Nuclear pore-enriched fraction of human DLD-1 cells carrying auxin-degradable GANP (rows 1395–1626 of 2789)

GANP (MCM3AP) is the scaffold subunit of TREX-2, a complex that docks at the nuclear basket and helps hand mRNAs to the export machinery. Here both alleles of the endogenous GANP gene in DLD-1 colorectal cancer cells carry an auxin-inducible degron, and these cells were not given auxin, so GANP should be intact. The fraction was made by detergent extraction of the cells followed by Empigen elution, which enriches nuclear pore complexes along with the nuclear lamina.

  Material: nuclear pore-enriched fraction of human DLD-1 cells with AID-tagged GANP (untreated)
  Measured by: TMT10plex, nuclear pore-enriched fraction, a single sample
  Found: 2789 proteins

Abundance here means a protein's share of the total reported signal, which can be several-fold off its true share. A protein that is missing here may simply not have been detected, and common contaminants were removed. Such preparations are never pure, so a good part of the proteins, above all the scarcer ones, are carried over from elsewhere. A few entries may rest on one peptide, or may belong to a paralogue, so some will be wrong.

  CETN2, Centrin-2; 62 ppm, known location: cytoplasm and cytoskeleton
  TAF5L, TAF5-like RNA polymerase II p300/CBP-associated factor-associated factor 65 kDa subunit 5L; 62 ppm, known location: nucleus
  PAK4, Serine/threonine-protein kinase PAK 4; 62 ppm, known location: cytoplasm
  AGR2, Anterior gradient protein 2 homolog; 62 ppm, known location: secreted and endoplasmic reticulum
  FAM133B, Protein FAM133B; 62 ppm
  JADE1, Protein Jade-1; 62 ppm, known location: nucleus and chromosome
  CCT2, T-complex protein 1 subunit beta; 62 ppm, known location: cytoplasm
  BCAS2, Pre-mRNA-splicing factor SPF27; 61 ppm, known location: nucleus and nucleolus
  EPB41L1, Band 4.1-like protein 1; 61 ppm, known location: cytoplasm and cytoskeleton
  CYB5R3, NADH-cytochrome b5 reductase 3; 61 ppm, known location: endoplasmic reticulum and mitochondrion
  GTSE1, G2 and S phase-expressed protein 1; 61 ppm, known location: cytoplasm and cytoskeleton
  SRCIN1, SRC kinase signaling inhibitor 1; 61 ppm, known location: cytoplasm and cytoskeleton
  TJP3, Tight junction protein ZO-3; 61 ppm, known location: cell membrane and cell junction
  NRF1, Nuclear respiratory factor 1; 61 ppm, known location: nucleus
  REXO4, RNA exonuclease 4; 61 ppm, known location: nucleus and nucleolus
  ENO1, Alpha-enolase; 61 ppm, known location: cytoplasm and cell membrane
  CEP250, Centrosome-associated protein CEP250; 61 ppm, known location: cytoplasm and perinuclear region
  LMAN2, Vesicular integral-membrane protein VIP36; 61 ppm, known location: endoplasmic reticulum and Golgi
  C2orf49, Ashwin; 61 ppm, known location: nucleus
  FAM91A1, Protein FAM91A1; 60 ppm, known location: Golgi and cytoplasmic vesicle
  CLK3, Dual specificity protein kinase CLK3; 60 ppm, known location: nucleus and cytoplasm
  TMEM237, Transmembrane protein 237; 60 ppm, known location: membrane and cell projection
  NACA, Nascent polypeptide-associated complex subunit alpha, muscle-specific form; 60 ppm
  NGDN, Neuroguidin; 60 ppm, known location: nucleus and nucleolus
  ZNF148, Zinc finger protein 148; 60 ppm, known location: nucleus
  ACTR3B, Actin-related protein 3B; 60 ppm, known location: cytoplasm and cytoskeleton
  SUN2, SUN domain-containing protein 2; 60 ppm, known location: nucleus and endosome membrane
  SEMA3B, Semaphorin-3B; 60 ppm, known location: secreted and endoplasmic reticulum
  CASK, Peripheral plasma membrane protein CASK; 60 ppm, known location: nucleus and cytoplasm
  CKAP2L, Cytoskeleton-associated protein 2-like; 60 ppm, known location: cytoplasm and cytoskeleton
  TADA3, Transcriptional adapter 3; 60 ppm, known location: nucleus
  S100A10, Protein S100-A10; 60 ppm
  PLOD3, Multifunctional procollagen lysine hydroxylase and glycosyltransferase LH3; 59 ppm, known location: rough endoplasmic reticulum and endoplasmic reticulum
  DIAPH1, Protein diaphanous homolog 1; 59 ppm, known location: cell membrane and cell projection
  TOPBP1, DNA topoisomerase 2-binding protein 1; 59 ppm, known location: nucleus and chromosome
  PRDX2, Peroxiredoxin-2; 59 ppm, known location: cytoplasm
  JADE2, E3 ubiquitin-protein ligase Jade-2; 59 ppm
  KCTD18, BTB/POZ domain-containing protein KCTD18; 59 ppm
  DLD, Dihydrolipoyl dehydrogenase, mitochondrial; 59 ppm, known location: mitochondrion and nucleus
  CEP120, Centrosomal protein of 120 kDa; 59 ppm, known location: cytoplasm and cytoskeleton
  LARS1, Leucine--tRNA ligase, cytoplasmic; 59 ppm, known location: cytoplasm
  MAP3K20, Mitogen-activated protein kinase kinase kinase 20; 59 ppm, known location: cytoplasm and nucleus
  RNGTT, mRNA-capping enzyme; 59 ppm, known location: nucleus
  CALR, Calreticulin; 59 ppm, known location: endoplasmic reticulum and cytoplasm
  ADNP2, Activity-dependent neuroprotector homeobox protein 2; 59 ppm, known location: nucleus
  PAK1IP1, p21-activated protein kinase-interacting protein 1; 59 ppm, known location: nucleus and nucleolus
  ITPR2, Inositol 1,4,5-trisphosphate-gated calcium channel ITPR2; 58 ppm, known location: endoplasmic reticulum and cytoplasmic vesicle
  ATP6V1B2, V-type proton ATPase subunit B, brain isoform; 58 ppm, known location: apical cell membrane and melanosome
  CAMSAP2, Calmodulin-regulated spectrin-associated protein 2; 58 ppm, known location: cytoplasm and cytoskeleton
  GNB2, Guanine nucleotide-binding protein G(I)/G(S)/G(T) subunit beta-2; 58 ppm, known location: cytoplasm and perinuclear region
  BRCC3, Lys-63-specific deubiquitinase BRCC36; 58 ppm, known location: nucleus and cytoplasm
  TPP2, Tripeptidyl-peptidase 2; 58 ppm, known location: cytoplasm and nucleus
  HBS1L, HBS1-like protein; 58 ppm, known location: cytoplasm
  BANF1, Barrier-to-autointegration factor; 58 ppm, known location: nucleus and chromosome
  BBX, HMG box transcription factor BBX; 58 ppm, known location: nucleus
  RRP1, Ribosomal RNA processing protein 1 homolog A; 58 ppm, known location: nucleus and nucleolus
  CALD1, Caldesmon; 58 ppm, known location: cytoplasm and cytoskeleton
  H1-4, Histone H1.4; 58 ppm, known location: nucleus and chromosome
  SDAD1, Protein SDA1 homolog; 58 ppm, known location: nucleus and nucleolus
  RPL31, Large ribosomal subunit protein eL31; 57 ppm, known location: cytoplasm
  MOV10, Helicase MOV-10; 57 ppm, known location: cytoplasm and p-body
  BMI1, Polycomb complex protein BMI-1; 57 ppm, known location: nucleus and cytoplasm
  DNAJB6, DnaJ homolog subfamily B member 6; 57 ppm, known location: cytoplasm and perinuclear region
  CRIPT, Cysteine-rich PDZ-binding protein; 57 ppm, known location: cytoplasm and synapse
  SNTB2, Beta-2-syntrophin; 57 ppm, known location: membrane and cytoplasmic vesicle
  PRPF31, U4/U6 small nuclear ribonucleoprotein Prp31; 57 ppm, known location: nucleus and cajal body
  NCOR1, Nuclear receptor corepressor 1; 57 ppm, known location: nucleus
  P4HB, Protein disulfide-isomerase; 57 ppm, known location: endoplasmic reticulum and melanosome
  CCAR2, Cell cycle and apoptosis regulator protein 2; 57 ppm, known location: nucleus and cytoplasm
  NOC3L, Nucleolar complex protein 3 homolog; 57 ppm, known location: nucleus and nucleolus
  DHX36, ATP-dependent DNA/RNA helicase DHX36; 57 ppm, known location: nucleus and cytoplasm
  CALCOCO2, Calcium-binding and coiled-coil domain-containing protein 2; 57 ppm, known location: cytoplasm and perinuclear region
  FBXO11, F-box only protein 11; 57 ppm, known location: nucleus and chromosome
  RAD18, E3 ubiquitin-protein ligase RAD18; 57 ppm, known location: nucleus and cytoplasm
  POLE3, DNA polymerase epsilon subunit 3; 57 ppm, known location: nucleus
  RPL18A, Large ribosomal subunit protein eL20; 57 ppm, known location: cytoplasm
  PAPOLA, Poly(A) polymerase alpha; 56 ppm, known location: cytoplasm and nucleus
  CDK13, Cyclin-dependent kinase 13; 56 ppm, known location: nucleus
  PDIA6, Protein disulfide-isomerase A6; 56 ppm, known location: endoplasmic reticulum and cell membrane
  RSL24D1, Probable ribosome biogenesis protein RLP24; 56 ppm, known location: nucleus and nucleolus
  RPL14, Large ribosomal subunit protein eL14; 56 ppm, known location: cytoplasm
  CEMIP2, Cell surface hyaluronidase CEMIP2; 56 ppm, known location: cell membrane
  NCOA6, Nuclear receptor coactivator 6; 56 ppm, known location: nucleus
  GTF2E1, General transcription factor IIE subunit 1; 56 ppm, known location: nucleus
  NMD3, 60S ribosomal export protein NMD3; 56 ppm, known location: cytoplasm and nucleus
  ARL6IP4, ADP-ribosylation factor-like protein 6-interacting protein 4; 56 ppm, known location: nucleus and nucleolus
  NPAT, Protein NPAT; 56 ppm, known location: nucleus and cajal body
  PDAP1, 28 kDa heat- and acid-stable phosphoprotein; 56 ppm
  TNS4, Tensin-4; 55 ppm, known location: cell junction and focal adhesion
  TARS1, Threonine--tRNA ligase 1, cytoplasmic; 55 ppm, known location: cytoplasm
  CRYBG3, Very large A-kinase anchor protein; 55 ppm
  BABAM2, BRISC and BRCA1-A complex member 2; 55 ppm, known location: cytoplasm and nucleus
  PDCD6IP, Programmed cell death 6-interacting protein; 55 ppm, known location: cytoplasm and cytosol
  PDHB, Pyruvate dehydrogenase E1 component subunit beta, mitochondrial; 55 ppm, known location: mitochondrion
  SNRPD3, Small nuclear ribonucleoprotein Sm D3; 55 ppm, known location: cytoplasm and cytosol
  RPS23, Small ribosomal subunit protein uS12; 55 ppm, known location: cytoplasm and cytosol
  PPIL3, Peptidyl-prolyl cis-trans isomerase-like 3; 55 ppm
  MARK3, MAP/microtubule affinity-regulating kinase 3; 55 ppm, known location: cell membrane and cell projection
  SLX4, Structure-specific endonuclease subunit SLX4; 54 ppm, known location: nucleus
  CDCA5, Sororin; 54 ppm, known location: nucleus and chromosome
  CNP, 2',3'-cyclic-nucleotide 3'-phosphodiesterase; 54 ppm, known location: membrane and melanosome
  SINHCAF, SIN3-HDAC complex-associated factor; 54 ppm, known location: nucleus
  LACTB, Serine beta-lactamase-like protein LACTB, mitochondrial; 54 ppm, known location: mitochondrion
  NCAPD3, Condensin-2 complex subunit D3; 54 ppm, known location: nucleus
  NHERF2, Na(+)/H(+) exchange regulatory cofactor NHE-RF2; 54 ppm, known location: endomembrane system and nucleus
  MSH3, DNA mismatch repair protein Msh3; 54 ppm
  SETD2, Histone-lysine N-methyltransferase SETD2; 54 ppm, known location: nucleus and chromosome
  KMT2B, Histone-lysine N-methyltransferase 2B; 54 ppm, known location: nucleus
  HADHA, Trifunctional enzyme subunit alpha, mitochondrial; 54 ppm, known location: mitochondrion
  TAF7, Transcription initiation factor TFIID subunit 7; 54 ppm, known location: nucleus
  KANSL2, KAT8 regulatory NSL complex subunit 2; 54 ppm, known location: nucleus and mitochondrion
  HPF1, Histone PARylation factor 1; 54 ppm, known location: chromosome and nucleus
  TNS3, Tensin-3; 54 ppm, known location: cell junction and focal adhesion
  ACTN1, Alpha-actinin-1; 54 ppm, known location: cytoplasm and cytoskeleton
  EIF3C, Eukaryotic translation initiation factor 3 subunit C; 54 ppm, known location: cytoplasm
  HDGFL2, Hepatoma-derived growth factor-related protein 2; 53 ppm, known location: nucleus and cytoplasm
  MYADM, Myeloid-associated differentiation marker; 53 ppm, known location: membrane
  DNM1L, Dynamin-1-like protein; 53 ppm, known location: cytoplasm and cytosol
  LRPPRC, Leucine-rich PPR motif-containing protein, mitochondrial; 53 ppm, known location: mitochondrion and nucleus
  GTF3C6, General transcription factor 3C polypeptide 6; 53 ppm, known location: nucleus
  SRP14, Signal recognition particle 14 kDa protein; 53 ppm, known location: cytoplasm
  PICALM, Phosphatidylinositol-binding clathrin assembly protein; 53 ppm, known location: cell membrane and membrane
  HS2ST1, Heparan sulfate 2-O-sulfotransferase 1; 53 ppm, known location: Golgi
  ZNF217, Zinc finger protein 217; 53 ppm, known location: nucleus
  RNPC3, RNA-binding region-containing protein 3; 53 ppm, known location: nucleus
  PHC1, Polyhomeotic-like protein 1; 53 ppm, known location: nucleus
  AAK1, AP2-associated protein kinase 1; 53 ppm, known location: cell membrane and membrane
  ZNF451, E3 SUMO-protein ligase ZNF451; 53 ppm, known location: nucleus and pml body
  YWHAZ, 14-3-3 protein zeta/delta; 53 ppm, known location: cytoplasm and melanosome
  CFL1, Cofilin-1; 53 ppm, known location: nucleus and cytoplasm
  LYN, Tyrosine-protein kinase Lyn; 52 ppm, known location: cell membrane and nucleus
  MMTAG2, Multiple myeloma tumor-associated protein 2; 52 ppm
  ICE2, Little elongation complex subunit 2; 52 ppm, known location: nucleus
  DCTN4, Dynactin subunit 4; 52 ppm, known location: cytoplasm and cytoskeleton
  EIF3D, Eukaryotic translation initiation factor 3 subunit D; 52 ppm, known location: cytoplasm
  FAM111B, Serine protease FAM111B; 52 ppm
  NCBP2, Nuclear cap-binding protein subunit 2; 52 ppm, known location: nucleus and cytoplasm
  PHGDH, D-3-phosphoglycerate dehydrogenase; 52 ppm
  AURKA, Aurora kinase A; 52 ppm, known location: cytoplasm and cytoskeleton
  CORO2A, Coronin-2A; 52 ppm
  LSM14A, Protein LSM14 homolog A; 52 ppm, known location: cytoplasm and p-body
  VARS1, Valine--tRNA ligase; 52 ppm
  POLD2, DNA polymerase delta subunit 2; 52 ppm, known location: nucleus
  EMD, Emerin; 52 ppm, known location: nucleus
  ELL, RNA polymerase II elongation factor ELL; 51 ppm, known location: nucleus and cajal body
  ELOC, Elongin-C; 51 ppm, known location: nucleus
  ABI2, Abl interactor 2; 51 ppm, known location: cytoplasm and nucleus
  INTS13, Integrator complex subunit 13; 51 ppm, known location: nucleus and cytoplasm
  FSAF1, 40S small subunit processome assembly factor 1; 51 ppm, known location: chromosome and nucleus
  GPC1, Glypican-1; 51 ppm, known location: cell membrane and endosome
  EXOSC6, Exosome complex component MTR3; 51 ppm, known location: cytoplasm and nucleus
  HSPH1, Heat shock protein 105 kDa; 50 ppm, known location: cytoplasm
  KAT14, Cysteine-rich protein 2-binding protein; 50 ppm, known location: nucleus and cytoplasm
  TRIM41, E3 ubiquitin-protein ligase TRIM41; 50 ppm, known location: cytoplasm and nucleus
  MTF2, Metal-response element-binding transcription factor 2; 50 ppm, known location: nucleus
  ZFC3H1, Zinc finger C3H1 domain-containing protein; 50 ppm, known location: nucleus
  DDX55, ATP-dependent RNA helicase DDX55; 50 ppm, known location: nucleus and nucleoplasm
  HSPE1, 10 kDa heat shock protein, mitochondrial; 50 ppm, known location: mitochondrion
  SMTN, Smoothelin; 50 ppm, known location: cytoplasm and cytoskeleton
  ABCD3, ATP-binding cassette sub-family D member 3; 50 ppm, known location: peroxisome
  KIFC3, Kinesin-like protein KIFC3; 50 ppm, known location: cell junction and adherens junction
  PPFIA1, Liprin-alpha-1; 50 ppm, known location: cytoplasm and cell cortex
  LGALS3, Galectin-3; 50 ppm, known location: cytoplasm and nucleus
  ATP5F1D, ATP synthase F(1) complex subunit delta, mitochondrial; 50 ppm, known location: mitochondrion
  USP36, Ubiquitin carboxyl-terminal hydrolase 36; 50 ppm, known location: nucleus and nucleolus
  H1-2, Histone H1.2; 50 ppm, known location: nucleus and chromosome
  ZDHHC5, Palmitoyltransferase ZDHHC5; 50 ppm, known location: cell membrane and synapse
  STT3B, Dolichyl-diphosphooligosaccharide--protein glycosyltransferase subunit STT3B; 50 ppm, known location: endoplasmic reticulum
  DPYSL3, Dihydropyrimidinase-related protein 3; 50 ppm, known location: cytoplasm and cell projection
  NCKIPSD, NCK-interacting protein with SH3 domain; 49 ppm, known location: nucleus
  PPFIBP1, Liprin-beta-1; 49 ppm, known location: cytoplasm and cell cortex
  ZBTB14, Zinc finger and BTB domain-containing protein 14; 49 ppm, known location: nucleus
  SEC16A, Protein transport protein Sec16A; 49 ppm, known location: endoplasmic reticulum and Golgi
  FGD6, FYVE, RhoGEF and PH domain-containing protein 6; 49 ppm, known location: cytoplasm and cytoskeleton
  IMP4, U3 small nucleolar ribonucleoprotein protein IMP4; 49 ppm, known location: nucleus and nucleolus
  MSL3, MSL complex subunit 3; 49 ppm, known location: nucleus
  POLR3A, DNA-directed RNA polymerase III subunit RPC1; 49 ppm, known location: nucleus and cytoplasm
  ATAD3B, ATPase family AAA domain-containing protein 3B; 49 ppm, known location: mitochondrion
  SYT7, Synaptotagmin-7; 49 ppm, known location: cell membrane and presynaptic cell membrane
  BAZ2A, Bromodomain adjacent to zinc finger domain protein 2A; 49 ppm, known location: nucleus and nucleolus
  APOBEC3C, DNA dC->dU-editing enzyme APOBEC-3C; 49 ppm, known location: nucleus and cytoplasm
  DTD1, D-aminoacyl-tRNA deacylase 1; 49 ppm, known location: nucleus and cytoplasm
  ACOT13, Acyl-coenzyme A thioesterase 13; 49 ppm, known location: cytoplasm and cytosol
  CHEK1, Serine/threonine-protein kinase Chk1; 48 ppm, known location: nucleus and chromosome
  ZNF106, Zinc finger protein 106; 48 ppm, known location: nucleus and nucleolus
  CLU, Clusterin; 48 ppm, known location: secreted and cytoplasm
  KIAA1671, Uncharacterized protein KIAA1671; 48 ppm
  SETDB1, Histone-lysine N-methyltransferase SETDB1; 48 ppm, known location: nucleus and cytoplasm
  ACAA1, 3-ketoacyl-CoA thiolase, peroxisomal; 48 ppm, known location: peroxisome
  SORBS1, Sorbin and SH3 domain-containing protein 1; 48 ppm, known location: cell junction and adherens junction
  TDRD3, Tudor domain-containing protein 3; 48 ppm, known location: cytoplasm and nucleus
  WFS1, Wolframin; 48 ppm, known location: endoplasmic reticulum and cytoplasmic vesicle
  TRIM2, Tripartite motif-containing protein 2; 48 ppm, known location: cytoplasm
  TRIM56, E3 ubiquitin-protein ligase TRIM56; 48 ppm, known location: cytoplasm
  GTPBP1, GTP-binding protein 1; 48 ppm, known location: cytoplasm
  CYFIP1, Cytoplasmic FMR1-interacting protein 1; 48 ppm, known location: cytoplasm and perinuclear region
  CS, Citrate synthase, mitochondrial; 48 ppm, known location: mitochondrion
  MED19, Mediator of RNA polymerase II transcription subunit 19; 48 ppm, known location: nucleus
  ABCC1, Multidrug resistance-associated protein 1; 48 ppm, known location: cell membrane and basolateral cell membrane
  NSA2, Ribosome biogenesis protein NSA2 homolog; 48 ppm, known location: nucleus and nucleolus
  NOL9, Polynucleotide 5'-hydroxyl-kinase NOL9; 48 ppm, known location: nucleus and nucleolus
  SRPRB, Signal recognition particle receptor subunit beta; 48 ppm, known location: endoplasmic reticulum
  CCDC88C, Protein Daple; 48 ppm, known location: cytoplasm and cell junction
  ICAM1, Intercellular adhesion molecule 1; 47 ppm, known location: membrane
  CEP135, Centrosomal protein of 135 kDa; 47 ppm, known location: cytoplasm and cytoskeleton
  CORO7, Coronin-7; 47 ppm, known location: Golgi and cytoplasmic vesicle
  TNRC18, Trinucleotide repeat-containing gene 18 protein; 47 ppm
  CRYZL1, Quinone oxidoreductase-like protein 1; 47 ppm, known location: early endosome
  TWNK, Twinkle mtDNA helicase; 47 ppm, known location: mitochondrion
  RPS27, Small ribosomal subunit protein eS27; 47 ppm, known location: cytoplasm and nucleus
  UBAP2, Ubiquitin-associated protein 2; 47 ppm, known location: nucleus and chromosome
  ACAA2, 3-ketoacyl-CoA thiolase, mitochondrial; 47 ppm, known location: mitochondrion
  MRPS23, Small ribosomal subunit protein mS23; 47 ppm, known location: mitochondrion
  PPP1CC, Serine/threonine-protein phosphatase PP1-gamma catalytic subunit; 47 ppm, known location: cytoplasm and nucleus
  SQSTM1, Sequestosome-1; 47 ppm, known location: cytoplasmic vesicle and autophagosome
  RNASEH2A, Ribonuclease H2 subunit A; 47 ppm, known location: nucleus
  SP1, Transcription factor Sp1; 47 ppm, known location: nucleus and cytoplasm
  ZHX1, Zinc fingers and homeoboxes protein 1; 47 ppm, known location: nucleus
  POLR1H, DNA-directed RNA polymerase I subunit RPA12; 47 ppm, known location: nucleus and nucleolus
  CDYL, Chromodomain Y-like protein; 47 ppm, known location: nucleus and chromosome
  MBIP, MAP3K12-binding inhibitory protein 1; 47 ppm, known location: nucleus and cytoplasm
  DDX51, ATP-dependent RNA helicase DDX51; 47 ppm, known location: nucleus and nucleolus
  RPS15A, Small ribosomal subunit protein uS8; 46 ppm, known location: cytoplasm and nucleus
  PDIA5, Protein disulfide-isomerase A5; 46 ppm, known location: endoplasmic reticulum
  CEP57, Centrosomal protein of 57 kDa; 46 ppm, known location: nucleus and cytoplasm
  PAICS, Bifunctional phosphoribosylaminoimidazole carboxylase/phosphoribosylaminoimidazole succinocarboxamide synthetase; 46 ppm
  HABP2, Factor VII-activating protease; 46 ppm, known location: secreted
  DOCK6, Dedicator of cytokinesis protein 6; 46 ppm, known location: cytoplasm and perinuclear region
  TSPYL1, Testis-specific Y-encoded-like protein 1; 46 ppm, known location: nucleus and nucleolus
  RPL10, Large ribosomal subunit protein uL16; 46 ppm, known location: cytoplasm
  CRYBG2, Beta/gamma crystallin domain-containing protein 2; 46 ppm
  ZC3H8, Zinc finger CCCH domain-containing protein 8; 46 ppm, known location: nucleus